**Proteins in primary cardiomyocytes from female neonatal rat hearts, vehicle-treated (1 to 288 of 4044)**

Cardiomyocytes were taken from female rat pups two days after birth, cultured and treated with vehicle alone as the control arm of a doxorubicin study. Doxorubicin, an anthracycline cancer drug, can injure the heart, and girls treated with it in childhood appear to be at higher risk. Protein amounts were measured by label-free mass spectrometry.

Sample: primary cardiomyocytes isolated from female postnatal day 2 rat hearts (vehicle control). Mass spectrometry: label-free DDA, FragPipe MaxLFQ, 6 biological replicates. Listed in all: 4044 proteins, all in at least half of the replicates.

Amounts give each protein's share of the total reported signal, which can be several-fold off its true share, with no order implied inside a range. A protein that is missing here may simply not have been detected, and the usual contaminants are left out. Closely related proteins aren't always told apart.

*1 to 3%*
Symbol	Description
Actb	Actin, beta, isoform CRA_a
Actg2	Actin, gamma 2, isoform CRA_a
Atp5f1b	ATP synthase subunit beta
Des	Desmin
Myl3	Myosin light chain 3

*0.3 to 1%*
Gene	Description
Actc1	Actin alpha cardiac 1
Aldoa	Fructose-bisphosphate aldolase
Anxa5	Annexin
Atp5a1	ATP synthase subunit alpha
Atp5f1d	ATP synthase F(1) complex subunit delta, mitochondrial
Atp5me	ATP synthase F(0) complex subunit e, mitochondrial
Atp5pd	ATP synthase peripheral stalk subunit d, mitochondrial
Atp5po	ATP synthase peripheral stalk subunit OSCP, mitochondrial
Calr	Calreticulin
Cfl1	RCG48326, isoform CRA_a
Ckm	Creatine kinase M-type
Cox4i1	Cytochrome c oxidase subunit 4
Cox5a	Cytochrome c oxidase subunit 5A, mitochondrial
Cox5b	Cytochrome c oxidase subunit 5B, mitochondrial
Cox6c	Cytochrome c oxidase subunit 6C
Cryab	Alpha-crystallin B chain
Cycs	RCG52466
Dbi	Acyl-CoA-binding protein
Eef1a1	Elongation factor 1-alpha
Eno1	phosphopyruvate hydratase
Gapdh	Glyceraldehyde-3-phosphate dehydrogenase
H1f2	RCG45246
H2ac20	Histone H2A
H2ac25	Histone H2A
H2bc12	Histone H2B
H2bu1	Histone H2B
Hsp90aa1	RCG27814, isoform CRA_b
Hspa5	Endoplasmic reticulum chaperone BIP
Hspa8	Heat shock cognate 71 kDa protein
Hspb1	Heat shock protein beta-1
Hspd1	60 kDa heat shock protein, mitochondrial
Hspe1	10 kDa heat shock protein, mitochondrial
Mb	Myoglobin
Mdh2	Malate dehydrogenase
Mlc2	Myosin regulatory light chain 2, ventricular/cardiac muscle isoform, isoform CRA_a
Myh6	Myosin-6
Myh7	Myosin-7
Myl10	Similar to myosin light chain 2, lymphocyte-specific (Predicted), isoform CRA_b
Ndufa4	Cytochrome c oxidase subunit NDUFA4
Nme2	Nucleoside diphosphate kinase
P4hb	Protein disulfide-isomerase
Pdia3	Protein disulfide-isomerase
Pgk1	Phosphoglycerate kinase
Ppia	Peptidyl-prolyl cis-trans isomerase
rCG_29914	Triosephosphate isomerase
rCG_47672	RCG47672
S100a4	Protein S100
S100a6	Protein S100
Slc25a4	ADP/ATP translocase
Sod1	Superoxide dismutase
Sod2	Superoxide dismutase
Tagln2	Transgelin
Tnnc1	Troponin C, slow skeletal and cardiac muscles
Tnnt2	Troponin T, cardiac muscle
Tpm2	Similar to tropomyosin 1, embryonic fibroblast-rat, isoform CRA_c
Tuba1c	Tubulin alpha chain
Tubb5	Tubulin beta chain
Tubb6	Tubulin beta chain
Vim	Vimentin

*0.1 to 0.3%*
Symbol	Description
Acaa2	Acetyl-Coenzyme A acyltransferase 2 (Mitochondrial 3-oxoacyl-Coenzyme A thiolase), isoform CRA_f
Aco2	Aconitate hydratase, mitochondrial
Actn2	F-actin cross-linking protein
Actn4	RCG54533, isoform CRA_a
Anxa2	Annexin
Arhgdia	Rho GDP-dissociation inhibitor 1
Atp1a1	Sodium/potassium-transporting ATPase subunit alpha
Atp1b1	Sodium/potassium-transporting ATPase subunit beta
Atp2a2	Calcium-transporting ATPase
Atp5f1a	ATP synthase subunit alpha
Atp5f1c	ATP synthase subunit gamma
Atp5f1e	ATP synthase F(1) complex subunit epsilon, mitochondrial
Atp5if1	ATPase inhibitor, mitochondrial
Atp5mk	Upregulated during skeletal muscle growth 5, isoform CRA_b
Atp5pb	ATP synthase subunit b
Atp5pf	ATP synthase peripheral stalk subunit F6, mitochondrial
Btf3l6	Transcription factor BTF3
C1qbp	Complement component 1 Q subcomponent-binding protein, mitochondrial
Calm2	Calmodulin 2, isoform CRA_a
Calu	Calumenin
Canx	Calnexin
Cd59b	CD59 glycoprotein
Ckb	Creatine kinase B-type
Clic4	Chloride intracellular channel protein
Cox6b1	Cytochrome c oxidase subunit 6B1
Csrp3	Cysteine and glycine-rich protein 3
Ctsd	Cathepsin D
Cyc1	Cytochrome c1, heme protein, mitochondrial
Dpysl2	Dihydropyrimidinase-related protein 2
Dstn	RCG27551, isoform CRA_b
Eef1b2	Elongation factor 1-beta
Eef2	Elongation factor 2
Eif5a	Eukaryotic translation initiation factor 5A
Etfb	Electron transfer flavoprotein subunit beta
Fabp3	Fatty acid binding protein 3
Fh	Fumarate hydratase, mitochondrial
Fkbp1a	peptidylprolyl isomerase
Got2	Aspartate aminotransferase
Gyg1	Glycogenin-1
Hadha	Trifunctional enzyme subunit alpha, mitochondrial
Hint1	Adenosine 5'-monophosphoramidase HINT1
Hist1h2ail1	Histone H3
Hist1h4b	Histone H4
Hnrnpa1	Heterogeneous nuclear ribonucleoprotein A1
Hnrnpa2b1	Heterogeneous nuclear ribonucleoproteins A2/B1
Hnrnpa3	Heterogeneous nuclear ribonucleoprotein A3
Hnrnpab	Heterogeneous nuclear ribonucleoprotein A/B
Hnrnpk	Heterogeneous nuclear ribonucleoprotein K
Hsp90b1	Endoplasmin
Hspb7	Heat shock protein beta-7
Idh2	Isocitrate dehydrogenase
Idh3a	Isocitrate dehydrogenase
Itgb1	Integrin beta
Ldhb	L-lactate dehydrogenase
Lgals1	Galectin
Lmna	Prelamin-A/C
LOC100360522	Large ribosomal subunit protein P1
Mdh1	Malate dehydrogenase
Mif	Macrophage migration inhibitory factor
Msn	Moesin, isoform CRA_a
Myl12a	RCG35651, isoform CRA_a
Ncl	Nucleolin
Ndufb10	NADH dehydrogenase [ubiquinone] 1 beta subcomplex subunit 10
Npm1	Nucleophosmin
Pdia6	Protein disulfide-isomerase A6
Pebp1	Phosphatidylethanolamine-binding protein 1
Pfn1	Profilin
Pgam1	Phosphoglycerate mutase
Phb1	Prohibitin
Pkm	Pyruvate kinase
Pln	Phospholamban
Prdx1	Peroxiredoxin-1
Prdx2	Peroxiredoxin-2
Prdx5	Peroxiredoxin-5
Prdx6	Peroxiredoxin-6
Rab11b	small monomeric GTPase
rCG_25255	Cytochrome c oxidase subunit 7A2, mitochondrial
rCG_41931	Non-selective voltage-gated ion channel VDAC2
rCG_42490	Myosin light polypeptide 6
rCG_42519	Citrate synthase
rCG_43497	RCG43497, isoform CRA_a
rCG_45635	Protein SET
rCG_53940	L-lactate dehydrogenase
rCG_61652	RCG61652, isoform CRA_a
rCG_63044	RCG63044
rCG_63106	High mobility group protein B1
Rpl12	Large ribosomal subunit protein uL11
Rplp2	Large ribosomal subunit protein P2
Rps20	Small ribosomal subunit protein uS10
Rps21	40S ribosomal protein S21
Rps25	40S ribosomal protein S25
Rps28	Small ribosomal subunit protein eS28
Rpsa	Small ribosomal subunit protein uS2
Rtn4	Reticulon
S100a10	Protein S100-A10
S100a11	Protein S100
Sdhb	Succinate dehydrogenase [ubiquinone] iron-sulfur subunit, mitochondrial
Serpinh1	Serpin H1
Slc25a3	Solute carrier family 25 member 3
Slc25a5	ADP/ATP translocase
Slmap	Sarcolemmal membrane-associated protein
Sorbs2	Arg/Abl-interacting protein ArgBP2, isoform CRA_b
Tagln	Transgelin
Tnni3	Troponin I, cardiac muscle
Tomm34	Mitochondrial import receptor subunit TOM34
Tpm1	Tropomyosin 1, alpha, isoform CRA_h
Tpm4	Tropomyosin 4
Tpt1	Translationally-controlled tumor protein
Tuba4a	Tubulin alpha chain
Tubb4b	Tubulin beta chain
Txn1	Thioredoxin
Uba52	Ubiquitin-ribosomal protein eL40 fusion protein
Uqcr10	Complex III subunit 9
Uqcrb	Cytochrome b-c1 complex subunit 7
Uqcrc1	Cytochrome b-c1 complex subunit 1, mitochondrial
Uqcrc2	Cytochrome b-c1 complex subunit 2, mitochondrial
Uqcrfs1	Cytochrome b-c1 complex subunit Rieske, mitochondrial
Vcl	Vinculin
Vdac1	Non-selective voltage-gated ion channel VDAC1
Vdac3	Non-selective voltage-gated ion channel VDAC3
Ywhae	14-3-3 protein epsilon
Ywhag	Tyrosine 3-monooxygenase/tryptophan 5-monooxygenase activation protein, gamma polypeptide
Ywhah	Tyrosine 3-monooxygenase/tryptophan 5-monooxygenase activation protein, eta polypeptide, isoform CRA_b
Ywhaz	Tyrosine 3-monooxygenase/tryptophan 5-monooxygenase activation protein, zeta polypeptide, isoform CRA_a

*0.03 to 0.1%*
Symbol	Description
Acadl	Long-chain specific acyl-CoA dehydrogenase, mitochondrial
Ak1	Adenylate kinase isoenzyme 1
Akr1b1	aldose reductase
Aldh2	aldehyde dehydrogenase (NAD(+))
Anxa1	Annexin
Anxa6	Annexin
Atp5mpl	ATP synthase subunit ATP5MPL, mitochondrial
Basp1	Brain abundant, membrane attached signal protein 1, isoform CRA_b
Bsg	Basigin
Carhsp1	Calcium regulated heat stable protein 1, isoform CRA_a
Casq2	Calsequestrin
Cav3	Caveolin
Cavin1	Polymerase I and transcript release factor (Predicted)
Cbr1	Carbonyl reductase (NADPH)
Cd99	Cd99 protein
Cfl2	Cofilin 2, muscle (Predicted), isoform CRA_b
Chchd3	Coiled-coil-helix-coiled-coil-helix domain containing 3 (Predicted), isoform CRA_a
Cisd1	CDGSH iron-sulfur domain-containing protein 1
Ckap4	Cytoskeleton-associated protein 4 (Predicted)
Clic1	Chloride intracellular channel protein 1
Clu	Clusterin
Crip2	Cysteine-rich protein 2
Csrp1	Cysteine and glycine-rich protein 1
Cstb	Cystatin-B
Ctnna1	Catenin alpha-1
Ddt	D-dopachrome decarboxylase
Dlat	Acetyltransferase component of pyruvate dehydrogenase complex
Dld	Dihydrolipoyl dehydrogenase
Dlst	Dihydrolipoyllysine-residue succinyltransferase component of 2-oxoglutarate dehydrogenase complex, mitochondrial
Eef1d	Elongation factor 1-delta
Eef1g	Elongation factor 1-gamma
Eif4a1	RNA helicase
Etfa	Electron transfer flavoprotein subunit alpha
Fabp5	Fatty acid binding protein 5, epidermal
Gpi	Glucose-6-phosphate isomerase
Gpnmb	Transmembrane glycoprotein NMB
Gstp1	Glutathione S-transferase
H1-5	Histone H1.5
H1f4	H1 histone family, member 4
Hnrnpd	Heterogeneous nuclear ribonucleoprotein D0
Hnrnpf	Heterogeneous nuclear ribonucleoprotein F, isoform CRA_a
Hnrnph2	Similar to Murine homolog of human ftp-3, isoform CRA_a
Hspa9a_predicted	Heat shock 70kDa protein 9A (Predicted)
Hspb2	Heat shock protein beta-2
Lamp1	Lysosome-associated membrane glycoprotein 1
Lgals3	Galectin
Lmnb1	Lamin-B1
Lrrc59	Leucine-rich repeat-containing protein 59
Myh9	Myosin-9
Naca_predicted	Nascent-polypeptide-associated complex alpha polypeptide (Predicted), isoform CRA_c
Ncam1	Neural cell adhesion molecule 1
Ndufa13	NADH dehydrogenase [ubiquinone] 1 alpha subcomplex subunit 13
Ndufa2	NADH dehydrogenase [ubiquinone] 1 alpha subcomplex subunit 2
Ndufa8	NADH dehydrogenase [ubiquinone] 1 alpha subcomplex subunit 8
Ndufab1	Acyl carrier protein
Ndufb1	NADH dehydrogenase [ubiquinone] 1 beta subcomplex subunit 1
Ndufb11	NADH dehydrogenase [ubiquinone] 1 beta subcomplex subunit 11, mitochondrial
Ndufb8	NADH dehydrogenase [ubiquinone] 1 beta subcomplex subunit 8, mitochondrial
Ndufs1	NADH-ubiquinone oxidoreductase 75 kDa subunit, mitochondrial
Ndufs6	NADH dehydrogenase [ubiquinone] iron-sulfur protein 6, mitochondrial
Ndufv2	NADH dehydrogenase [ubiquinone] flavoprotein 2, mitochondrial
Nnt	proton-translocating NAD(P)(+) transhydrogenase
Park7	Parkinson disease protein 7 homolog
Pcbp1	Similar to Pol(YrC)-binding protein 1 (Alpha-CP1) (HnRNP-E1) (Predicted)
Pdlim1	PDZ and LIM domain 1 (Elfin), isoform CRA_a
Pdlim5	RCG28661, isoform CRA_c
Ppib	Peptidyl-prolyl cis-trans isomerase
Ppp2r1a	Protein phosphatase 2 (Formerly 2A), regulatory subunit A (PR 65), alpha isoform, isoform CRA_a
Prdx3	Thioredoxin-dependent peroxide reductase, mitochondrial
Psma5	Proteasome subunit alpha type
Psme1	Proteasome activator complex subunit 1
Ptma	Prothymosin alpha
Ran	GTP-binding nuclear protein Ran
rCG_27960	RCG27960
rCG_34378	Small ribosomal subunit protein uS5
rCG_42655	ATP synthase F(0) complex subunit f, mitochondrial
rCG_45607	Spectrin alpha chain, non-erythrocytic 1
Rhoa	Ras homolog gene family, member A
Rnh1	Ribonuclease inhibitor
Rpl11	Large ribosomal subunit protein uL5
Rpl22	Large ribosomal subunit protein eL22
Rpl31	Large ribosomal subunit protein eL31
Rplp0	60S acidic ribosomal protein P0
Rps10	Small ribosomal subunit protein eS10
Rps12	40S ribosomal protein S12
Rps13	Small ribosomal subunit protein uS15
Rps14	Small ribosomal subunit protein uS11
Rps18l1	Small ribosomal subunit protein uS13
Rps5	Small ribosomal subunit protein uS7
Scp2	Sterol carrier protein 2
Serbp1	Serpine1 mRNA binding protein 1, isoform CRA_c
Srsf2	Serine/arginine-rich splicing factor 2
Sumo3	Small ubiquitin-related modifier 2
Timm8a1	Mitochondrial import inner membrane translocase subunit
Tln1	RCG55135, isoform CRA_a
Tsc22d1	TSC22 domain family protein 1
Vcp	Transitional endoplasmic reticulum ATPase
Xirp1	RCG25764, isoform CRA_a
Ywhaq	14-3-3 protein theta
Zyx	Zyxin

Cytoskeletal actins, desmin, cardiac myosin light chains, Myh7 and troponin C sit near the top alongside respiratory-chain and ATP synthase subunits, the ADP/ATP translocase and glycolytic enzymes, reflecting the contractile and energy-producing machinery of heart muscle. Vimentin and S100a4 point to some fibroblasts in the culture, which is typical of neonatal preparations.